**CD630_25590 – Rna methyltransferase, rsmd family, Clostridioides difficile**

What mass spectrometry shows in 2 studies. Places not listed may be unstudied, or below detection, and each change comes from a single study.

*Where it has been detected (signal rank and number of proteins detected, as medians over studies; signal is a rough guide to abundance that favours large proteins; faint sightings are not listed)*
* cultured cells (Clostridioides difficile with Agathobacter rectalis)	#730 of 1700 (1 study)
* cultured cells	#1000 of 1700 (2 studies, 1000 to 1100)

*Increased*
* co-culture with Agathobacter rectalis vs mono-culture, in Clostridioides difficile 630 grown anaerobically in mGAM medium: 1.8× (n=4)